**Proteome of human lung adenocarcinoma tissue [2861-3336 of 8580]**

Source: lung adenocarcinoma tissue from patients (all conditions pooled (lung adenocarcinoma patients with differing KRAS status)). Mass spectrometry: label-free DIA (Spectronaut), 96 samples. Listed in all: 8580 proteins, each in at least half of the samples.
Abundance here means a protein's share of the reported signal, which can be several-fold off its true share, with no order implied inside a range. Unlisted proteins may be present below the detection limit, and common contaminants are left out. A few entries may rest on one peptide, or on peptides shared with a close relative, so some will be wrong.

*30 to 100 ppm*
gene	name
AAK1	AP2-associated protein kinase 1
AARS2	Alanine--tRNA ligase, mitochondrial
ABCD3	ATP-binding cassette sub-family D member 3
ABHD12	Lysophosphatidylserine lipase ABHD12
ABI2	Abl interactor 2
ACAD9	Complex I assembly factor ACAD9, mitochondrial
ACOT8	Acyl-coenzyme A thioesterase 8
ACOX3	Peroxisomal acyl-coenzyme A oxidase 3
ACSF2	Medium-chain acyl-CoA ligase ACSF2, mitochondrial
ADGRE5	Adhesion G protein-coupled receptor E5
ADPGK	ADP-dependent glucokinase
AFG3L2	Mitochondrial inner membrane m-AAA protease component AFG3L2
AHR	Aryl hydrocarbon receptor
AKT1	RAC-alpha serine/threonine-protein kinase
ALDH16A1	Aldehyde dehydrogenase family 16 member A1
ALDH1B1	Aldehyde dehydrogenase X, mitochondrial
ALDH3A1	Aldehyde dehydrogenase, dimeric NADP-preferring
ALG11	GDP-Man:Man(3)GlcNAc(2)-PP-Dol alpha-1,2-mannosyltransferase
ALOX15	Polyunsaturated fatty acid lipoxygenase ALOX15
ALPL	Alkaline phosphatase, tissue-nonspecific isozyme
ANK3	Ankyrin-3
ANPEP	Aminopeptidase N
APIP	Methylthioribulose-1-phosphate dehydratase
APOC3	Apolipoprotein C-III
APOL3	Apolipoprotein L3
APOM	Apolipoprotein M
APPL2	DCC-interacting protein 13-beta
ARFGAP2	ADP-ribosylation factor GTPase-activating protein 2
ARFGAP3	ADP-ribosylation factor GTPase-activating protein 3
ARFGEF1	Brefeldin A-inhibited guanine nucleotide-exchange protein 1
ARFGEF2	Brefeldin A-inhibited guanine nucleotide-exchange protein 2
ARIH1	E3 ubiquitin-protein ligase ARIH1
ARL6IP1	ADP-ribosylation factor-like protein 6-interacting protein 1
ARMC1	Armadillo repeat-containing protein 1
ARPC1A	Actin-related protein 2/3 complex subunit 1A
ATP2A3	Sarcoplasmic/endoplasmic reticulum calcium ATPase 3
ATP6V1D	V-type proton ATPase subunit D
ATPAF2	ATP synthase mitochondrial F1 complex assembly factor 2
BABAM1	BRISC and BRCA1-A complex member 1
BCAT1	Branched-chain-amino-acid aminotransferase, cytosolic
BCKDHA	2-oxoisovalerate dehydrogenase subunit alpha, mitochondrial
BET1L	BET1-like protein
BPHL	Serine hydrolase BPHL
BPIFB1	BPI fold-containing family B member 1
BPNT2	Golgi-resident adenosine 3',5'-bisphosphate 3'-phosphatase
BRCC3	Lys-63-specific deubiquitinase BRCC36
BRI3BP	BRI3-binding protein
C11orf96	Uncharacterized protein C11orf96
CACNA2D1	Voltage-dependent calcium channel subunit alpha-2/delta-1
CADM1	Cell adhesion molecule 1
CAMKK2	Calcium/calmodulin-dependent protein kinase kinase 2
CAPN9	Calpain-9
CASP4	Caspase-4
CBR4	3-oxoacyl-[acyl-carrier-protein] reductase
CBX8	Chromobox protein homolog 8
CC2D1A	Coiled-coil and C2 domain-containing protein 1A
CC2D1B	Coiled-coil and C2 domain-containing protein 1B
CCDC127	Coiled-coil domain-containing protein 127
CCDC134	Coiled-coil domain-containing protein 134
CCDC47	PAT complex subunit CCDC47
CD36	Platelet glycoprotein 4
CD40	Tumor necrosis factor receptor superfamily member 5
CD46	Membrane cofactor protein
CD53	Leukocyte surface antigen CD53
CD99	CD99 antigen
CDC42BPB	Serine/threonine-protein kinase MRCK beta
CDC73	Parafibromin
CDH5	Cadherin-5
CFHR1	Complement factor H-related protein 1
CFHR3	Complement factor H-related protein 3
CHCHD1	Small ribosomal subunit protein mS37
CHERP	Calcium homeostasis endoplasmic reticulum protein
CHMP3	Charged multivesicular body protein 3
CHST14	Carbohydrate sulfotransferase 14
CIAO2A	Cytosolic iron-sulfur assembly component 2A
CIAO2B	Cytosolic iron-sulfur assembly component 2B
CIB1	Calcium and integrin-binding protein 1
CLEC14A	C-type lectin domain family 14 member A
CLPB	Mitochondrial disaggregase
CLPP	ATP-dependent Clp protease proteolytic subunit, mitochondrial
CMC1	COX assembly mitochondrial protein homolog
CMTM7	CKLF-like MARVEL transmembrane domain-containing protein 7
CMTR1	Cap-specific mRNA (nucleoside-2'-O-)-methyltransferase 1
CNOT2	CCR4-NOT transcription complex subunit 2
COL6A6	Collagen alpha-6(VI) chain
COMMD10	COMM domain-containing protein 10
COMMD9	COMM domain-containing protein 9
COPS3	COP9 signalosome complex subunit 3
CPB2	Carboxypeptidase B2
CPD	Carboxypeptidase D
CPOX	Oxygen-dependent coproporphyrinogen-III oxidase, mitochondrial
CRELD1	Protein disulfide isomerase CRELD1
CRTAC1	Cartilage acidic protein 1
CRTC1	CREB-regulated transcription coactivator 1
CSNK1D	Casein kinase I isoform delta
CSPG4	Chondroitin sulfate proteoglycan 4
CSTF2T	Cleavage stimulation factor subunit 2 tau variant
CSTF3	Cleavage stimulation factor subunit 3
CTDNEP1	CTD nuclear envelope phosphatase 1
CTDP1	RNA polymerase II subunit A C-terminal domain phosphatase
CUL2	Cullin-2
CWC15	Spliceosome-associated protein CWC15 homolog
CXCL12	Stromal cell-derived factor 1
CXorf38	Uncharacterized protein CXorf38
CYBB	NADPH oxidase 2
CYFIP2	Cytoplasmic FMR1-interacting protein 2
CYP20A1	Cytochrome P450 20A1
CYRIA	CYFIP-related Rac1 interactor A
DAPK1	Death-associated protein kinase 1
DCTD	Deoxycytidylate deaminase
DCTN3	Dynactin subunit 3
DCTN5	Dynactin subunit 5
DDI2	Protein DDI1 homolog 2
DDRGK1	DDRGK domain-containing protein 1
DENND10	DENN domain-containing protein 10
DENND4C	DENN domain-containing protein 4C
DGKA	Diacylglycerol kinase alpha
DHODH	Dihydroorotate dehydrogenase (quinone), mitochondrial
DHRS1	Dehydrogenase/reductase SDR family member 1
DHX57	Putative ATP-dependent RNA helicase DHX57
DIAPH1	Protein diaphanous homolog 1
DLG1	Disks large homolog 1
DMAC2L	ATP synthase subunit s, mitochondrial
DNAJA2	DnaJ homolog subfamily A member 2
DNAJB2	DnaJ homolog subfamily B member 2
DNAJC7	DnaJ homolog subfamily C member 7
DNAJC9	DnaJ homolog subfamily C member 9
DOCK2	Dedicator of cytokinesis protein 2
DOCK8	Dedicator of cytokinesis protein 8
DOCK9	Dedicator of cytokinesis protein 9
DTX3L	E3 ubiquitin-protein ligase DTX3L
DYSF	Dysferlin
EFL1	Elongation factor-like GTPase 1
EGFR	Epidermal growth factor receptor
EIF2B2	Translation initiation factor eIF2B subunit beta
ELMO2	Engulfment and cell motility protein 2
EMC6	ER membrane protein complex subunit 6
EML3	Echinoderm microtubule-associated protein-like 3
EPB41L3	Band 4.1-like protein 3
EPHX2	Bifunctional epoxide hydrolase 2
EPPK1	Epiplakin
ERMP1	Endoplasmic reticulum metallopeptidase 1
ESAM	Endothelial cell-selective adhesion molecule
ESRP1	Epithelial splicing regulatory protein 1
EVL	Ena/VASP-like protein
EXOC1	Exocyst complex component 1
EXOC5	Exocyst complex component 5
EXOSC1	Exosome complex component CSL4
EXOSC7	Exosome complex component RRP42
EXOSC9	Exosome complex component RRP45
F12	Coagulation factor XII
FAF1	FAS-associated factor 1
FAP	Prolyl endopeptidase FAP
FARP1	FERM, ARHGEF and pleckstrin domain-containing protein 1
FBXO22	F-box only protein 22
FCGR1A	High affinity immunoglobulin gamma Fc receptor I
FERMT1	Fermitin family homolog 1
FHOD1	FH1/FH2 domain-containing protein 1
FKBP4	Peptidyl-prolyl cis-trans isomerase FKBP4
FKBP9	Peptidyl-prolyl cis-trans isomerase FKBP9
FLOT1	Flotillin-1
FMC1	Protein FMC1 homolog
FMO3	Flavin-containing monooxygenase 3
FNTA	Protein farnesyltransferase/geranylgeranyltransferase type-1 subunit alpha
FYTTD1	UAP56-interacting factor
GABPA	GA-binding protein alpha chain
GAK	Cyclin-G-associated kinase
GALC	Galactocerebrosidase
GALNT1	Polypeptide N-acetylgalactosaminyltransferase 1
GBP1	Guanylate-binding protein 1
GDE1	Glycerophosphodiester phosphodiesterase 1
GFM1	Elongation factor G, mitochondrial
GGCX	Vitamin K-dependent gamma-carboxylase
GGH	Gamma-glutamyl hydrolase
GGPS1	Geranylgeranyl pyrophosphate synthase
GIMAP1	GTPase IMAP family member 1
GMDS	GDP-mannose 4,6 dehydratase
GNG5	Guanine nucleotide-binding protein G(I)/G(S)/G(O) subunit gamma-5
GNPDA2	Glucosamine-6-phosphate deaminase 2
GOLM1	Golgi membrane protein 1
GOSR1	Golgi SNAP receptor complex member 1
GPAA1	GPI-anchor transamidase component GPAA1
GPX2	Glutathione peroxidase 2
GPX8	Probable glutathione peroxidase 8
GRSF1	G-rich sequence factor 1
GTF2F2	General transcription factor IIF subunit 2
HDAC6	Protein deacetylase HDAC6
HGH1	Protein HGH1 homolog
HID1	Protein HID1
HK2	Hexokinase-2
HLA-DQA1	HLA class II histocompatibility antigen, DQ alpha 1 chain
HMOX2	Heme oxygenase 2
HOOK3	Protein Hook homolog 3
HSD17B6	17-beta-hydroxysteroid dehydrogenase type 6
HYI	Putative hydroxypyruvate isomerase
IPO4	Importin-4
IRF3	Interferon regulatory factor 3
ITGA2	Integrin alpha-2
IWS1	Protein IWS1 homolog
KALRN	Kalirin
KBTBD11	Kelch repeat and BTB domain-containing protein 11
KDM1A	Lysine-specific histone demethylase 1A
KLC4	Kinesin light chain 4
KRAS	GTPase KRas
KRT20	Keratin, type I cytoskeletal 20
KYAT3	Kynurenine--oxoglutarate transaminase 3
LAIR1	Leukocyte-associated immunoglobulin-like receptor 1
LARP7	La-related protein 7
LIMA1	LIM domain and actin-binding protein 1
LIMCH1	LIM and calponin homology domains-containing protein 1
LIN7C	Protein lin-7 homolog C
LMF2	Lipase maturation factor 2
LMOD1	Leiomodin-1
LPXN	Leupaxin
LRP2	Low-density lipoprotein receptor-related protein 2
LRPAP1	Alpha-2-macroglobulin receptor-associated protein
LRRC20	Leucine-rich repeat-containing protein 20
LSG1	Large subunit GTPase 1 homolog
LSM12	Protein LSM12
LUC7L	Putative RNA-binding protein Luc7-like 1
LYSMD2	LysM and putative peptidoglycan-binding domain-containing protein 2
LZTFL1	Leucine zipper transcription factor-like protein 1
MAN2B1	Lysosomal alpha-mannosidase
MANBA	Beta-mannosidase
MAP7D1	MAP7 domain-containing protein 1
MAPK14	Mitogen-activated protein kinase 14
MASP2	Mannan-binding lectin serine protease 2
MCM5	DNA replication licensing factor MCM5
MCTP2	Multiple C2 and transmembrane domain-containing protein 2
ME3	NADP-dependent malic enzyme, mitochondrial
METAP2	Methionine aminopeptidase 2
MFF	Mitochondrial fission factor
MFSD10	Major facilitator superfamily domain-containing protein 10
MGAT2	Alpha-1,6-mannosyl-glycoprotein 2-beta-N-acetylglucosaminyltransferase
MMP12	Macrophage metalloelastase
MMP28	Matrix metalloproteinase-28
MMP8	Neutrophil collagenase
MOB2	MOB kinase activator 2
MOV10	Helicase MOV-10
MPG	DNA-3-methyladenine glycosylase
MPI	Mannose-6-phosphate isomerase
MRC2	C-type mannose receptor 2
MRPL13	Large ribosomal subunit protein uL13m
MRPL2	Large ribosomal subunit protein uL2m
MRPL22	Large ribosomal subunit protein uL22m
MRPL45	Large ribosomal subunit protein mL45
MRPL49	Large ribosomal subunit protein mL49
MRPL9	Large ribosomal subunit protein bL9m
MRPS17	Small ribosomal subunit protein uS17m
MRPS24	Small ribosomal subunit protein uS3m
MSH6	DNA mismatch repair protein Msh6
MST1R	Macrophage-stimulating protein receptor
MT-ATP8	ATP synthase F(0) complex subunit 8
MTCH2	Mitochondrial carrier homolog 2
MTFP1	Mitochondrial fission process protein 1
MTHFS	5-formyltetrahydrofolate cyclo-ligase
MTM1	Myotubularin
MTNAP1	Mitochondrial nucleoid-associated protein 1
MTOR	Serine/threonine-protein kinase mTOR
MTREX	Exosome RNA helicase MTR4
MVB12A	Multivesicular body subunit 12A
MYEF2	Myelin expression factor 2
MZT2B	Mitotic-spindle organizing protein 2B
NAA50	N-alpha-acetyltransferase 50
NABP2	SOSS complex subunit B1
NASP	Nuclear autoantigenic sperm protein
NAT10	RNA cytidine acetyltransferase
NCBP1	Nuclear cap-binding protein subunit 1
NEBL	Nebulette
NEK7	Serine/threonine-protein kinase Nek7
NEK9	Serine/threonine-protein kinase Nek9
NEU1	Sialidase-1
NFKB1	Nuclear factor NF-kappa-B p105 subunit
NMNAT1	Nicotinamide/nicotinic acid mononucleotide adenylyltransferase 1
NPNT	Nephronectin
NUCB2	Nucleobindin-2
NUDCD2	NudC domain-containing protein 2
NUP155	Nuclear pore complex protein Nup155
NUP37	Nucleoporin Nup37
NUP43	Nucleoporin Nup43
OCLN	Occludin
ODR4	Protein odr-4 homolog
OSBPL9	Oxysterol-binding protein-related protein 9
OTULIN	Ubiquitin thioesterase otulin
P4HA1	Prolyl 4-hydroxylase subunit alpha-1
PAK2	Serine/threonine-protein kinase PAK 2
PARP4	Protein mono-ADP-ribosyltransferase PARP4
PARVG	Gamma-parvin
PAWR	PRKC apoptosis WT1 regulator protein
PC	Pyruvate carboxylase, mitochondrial
PCDH1	Protocadherin-1
PCNP	PEST proteolytic signal-containing nuclear protein
PCYT1A	Choline-phosphate cytidylyltransferase A
PDK3	[Pyruvate dehydrogenase (acetyl-transferring)] kinase isozyme 3, mitochondrial
PEF1	Peflin
PEX14	Peroxisomal membrane protein PEX14
PFN3	Profilin-3
PGM2L1	Glucose 1,6-bisphosphate synthase
PGM3	Phosphoacetylglucosamine mutase
PHYKPL	5-phosphohydroxy-L-lysine phospho-lyase
PIGK	GPI-anchor transamidase
PKN2	Serine/threonine-protein kinase N2
PLIN3	Perilipin-3
PLOD1	Procollagen-lysine,2-oxoglutarate 5-dioxygenase 1
PLS1	Plastin-1
PLXDC2	Plexin domain-containing protein 2
PNKP	Bifunctional polynucleotide phosphatase/kinase
PNN	Pinin
PNPO	Pyridoxine-5'-phosphate oxidase
POLDIP2	Polymerase delta-interacting protein 2
POLR2C	DNA-directed RNA polymerase II subunit RPB3
POLR2D	DNA-directed RNA polymerase II subunit RPB4
POLR2F	DNA-directed RNA polymerases I, II, and III subunit RPABC2
POLR2L	DNA-directed RNA polymerases I, II, and III subunit RPABC5
PPM1B	Protein phosphatase 1B
PPM1G	Protein phosphatase 1G
PPOX	Protoporphyrinogen oxidase
PPP1R1B	Protein phosphatase 1 regulatory subunit 1B
PPP2R3A	Serine/threonine-protein phosphatase 2A regulatory subunit B'' subunit alpha
PPP2R5D	Serine/threonine-protein phosphatase 2A 56 kDa regulatory subunit delta isoform
PPP4R1	Serine/threonine-protein phosphatase 4 regulatory subunit 1
PRODH	Proline dehydrogenase 1, mitochondrial
PROS1	Vitamin K-dependent protein S
PRRC2C	Protein PRRC2C
PSIP1	PC4 and SFRS1-interacting protein
PSMD10	26S proteasome non-ATPase regulatory subunit 10
PSMD4	26S proteasome non-ATPase regulatory subunit 4
PSMG1	Proteasome assembly chaperone 1
PTGDS	Prostaglandin-H2 D-isomerase
PTP4A2	Protein tyrosine phosphatase type IVA 2
PTPN23	Tyrosine-protein phosphatase non-receptor type 23
PTRH2	Peptidyl-tRNA hydrolase 2, mitochondrial
PUM1	Pumilio homolog 1
PYCR2	Pyrroline-5-carboxylate reductase 2
QPRT	Nicotinate-nucleotide pyrophosphorylase [carboxylating]
RAB33B	Ras-related protein Rab-33B
RAB3GAP1	Rab3 GTPase-activating protein catalytic subunit
RAB4A	Ras-related protein Rab-4A
RAB9A	Ras-related protein Rab-9A
RAD21	Double-strand-break repair protein rad21 homolog
RALGAPB	Ral GTPase-activating protein subunit beta
RANBP2	E3 SUMO-protein ligase RanBP2
RANGAP1	Ran GTPase-activating protein 1
RAPH1	Ras-associated and pleckstrin homology domains-containing protein 1
RBM17	Splicing factor 45
RBM42	RNA-binding protein 42
RBM46	Probable RNA-binding protein 46
RBP1	Retinol-binding protein 1
RBP4	Retinol-binding protein 4
RHOT2	Mitochondrial Rho GTPase 2
RNASEH2C	Ribonuclease H2 subunit C
RNPS1	RNA-binding protein with serine-rich domain 1
RPRD1A	Regulation of nuclear pre-mRNA domain-containing protein 1A
RPS17	Small ribosomal subunit protein eS17
RPS6KA3	Ribosomal protein S6 kinase alpha-3
RRAGC	Ras-related GTP-binding protein C
RTF1	RNA polymerase-associated protein RTF1 homolog
RWDD4	RWD domain-containing protein 4
SCAF8	SR-related and CTD-associated factor 8
SCGB1A1	Uteroglobin
SCIN	Scinderin
SCLY	Selenocysteine lyase
SDR16C5	Epidermal retinol dehydrogenase 2
SEC16A	Protein transport protein Sec16A
SEC24D	Protein transport protein Sec24D
SEC63	Translocation protein SEC63 homolog
SEPTIN1	Septin-1
SEPTIN8	Septin-8
SERPINA5	Plasma serine protease inhibitor
SERPINA6	Corticosteroid-binding globulin
SHFL	Shiftless antiviral inhibitor of ribosomal frameshifting protein
SHPK	Sedoheptulokinase
SIL1	Nucleotide exchange factor SIL1
SIRT3	NAD-dependent protein deacetylase sirtuin-3, mitochondrial
SKIC2	Superkiller complex protein 2
SKIC3	Superkiller complex protein 3
SLAIN2	SLAIN motif-containing protein 2
SLC12A9	Solute carrier family 12 member 9
SLC22A3	Solute carrier family 22 member 3
SLC25A23	Mitochondrial adenyl nucleotide antiporter SLC25A23
SLPI	Antileukoproteinase
SMAD2	Mothers against decapentaplegic homolog 2
SMARCB1	SWI/SNF-related matrix-associated actin-dependent regulator of chromatin subfamily B member 1
SMS	Spermine synthase
SMTNL2	Smoothelin-like protein 2
SNX18	Sorting nexin-18
SNX8	Sorting nexin-8
SPTA1	Spectrin alpha chain, erythrocytic 1
SRSF11	Serine/arginine-rich splicing factor 11
STAG2	Cohesin subunit SA-2
STEAP4	Metalloreductase STEAP4
STIM1	Stromal interaction molecule 1
STK38L	Serine/threonine-protein kinase 38-like
STRN	Striatin
STX12	Syntaxin-12
STX17	Syntaxin-17
STX18	Syntaxin-18
STXBP3	Syntaxin-binding protein 3
STXBP5L	Syntaxin-binding protein 5-like
SUGT1	Protein SGT1 homolog
SUPV3L1	ATP-dependent RNA helicase SUPV3L1, mitochondrial
SYNM	Synemin
SYNPO	Synaptopodin
TAOK3	Serine/threonine-protein kinase TAO3
TAPBPL	Tapasin-related protein
TAPT1	Transmembrane anterior posterior transformation protein 1 homolog
TATDN1	Deoxyribonuclease TATDN1
TBC1D13	TBC1 domain family member 13
TBC1D9B	TBC1 domain family member 9B
TBCC	Tubulin-specific chaperone C
TBCD	Tubulin-specific chaperone D
TBL1XR1	F-box-like/WD repeat-containing protein TBL1XR1
TBXAS1	Thromboxane-A synthase
TCEAL4	Transcription elongation factor A protein-like 4
TCOF1	Treacle protein
TFRC	Transferrin receptor protein 1
THBS2	Thrombospondin-2
THOC2	THO complex subunit 2
THOC3	THO complex subunit 3
THOP1	Thimet oligopeptidase
THYN1	Thymocyte nuclear protein 1
TIMM10	Mitochondrial import inner membrane translocase subunit Tim10
TIMM22	Mitochondrial import inner membrane translocase subunit Tim22
TIMM50	Mitochondrial import inner membrane translocase subunit TIM50
TIMM8B	Mitochondrial import inner membrane translocase subunit Tim8 B
TMC4	Voltage-gated chloride channel TMC4
TMEM106B	Transmembrane protein 106B
TMEM126A	Transmembrane protein 126A
TMEM14C	Transmembrane protein 14C
TMEM19	Transmembrane protein 19
TMEM65	Transmembrane protein 65
TMSB4X	Thymosin beta-4
TMUB1	Transmembrane and ubiquitin-like domain-containing protein 1
TNFAIP2	Tumor necrosis factor alpha-induced protein 2
TOM1L2	TOM1-like protein 2
TOMM34	Mitochondrial import receptor subunit TOM34
TOP1	DNA topoisomerase 1
TRAM1	Translocating chain-associated membrane protein 1
TRAPPC12	Trafficking protein particle complex subunit 12
TRAPPC2L	Trafficking protein particle complex subunit 2-like protein
TRIP6	Thyroid receptor-interacting protein 6
TSFM	Elongation factor Ts, mitochondrial
TSPAN13	Tetraspanin-13
TSPAN3	Tetraspanin-3
TSSC4	U5 small nuclear ribonucleoprotein TSSC4
TTC19	Tetratricopeptide repeat protein 19, mitochondrial
TUBB3	Tubulin beta-3 chain
TUBGCP2	Gamma-tubulin complex component 2
TXLNA	Alpha-taxilin
TYROBP	TYRO protein tyrosine kinase-binding protein
UBE2E3	Ubiquitin-conjugating enzyme E2 E3
UBL4A	Ubiquitin-like protein 4A
UBTF	Nucleolar transcription factor 1
UFSP2	Ufm1-specific protease 2
UNC119B	Protein unc-119 homolog B
UQCC1	Ubiquinol-cytochrome c reductase complex assembly factor 1
USE1	Vesicle transport protein USE1
USP8	Ubiquitin carboxyl-terminal hydrolase 8
UTRN	Utrophin
VASN	Vasorin
VPS13A	Intermembrane lipid transfer protein VPS13A
VPS37C	Vacuolar protein sorting-associated protein 37C
VWA1	von Willebrand factor A domain-containing protein 1
WDR11	WD repeat-containing protein 11
WDR13	WD repeat-containing protein 13
WDR44	WD repeat-containing protein 44
WDR81	WD repeat-containing protein 81
XPO1	Exportin-1
XRCC1	DNA repair protein XRCC1
YARS2	Tyrosine--tRNA ligase, mitochondrial
YIPF4	Protein YIPF4
YIPF6	Protein YIPF6
YTHDF3	YTH domain-containing family protein 3
ZC3H11A	Zinc finger CCCH domain-containing protein 11A
ZFR	Zinc finger RNA-binding protein
ZPR1	Zinc finger protein ZPR1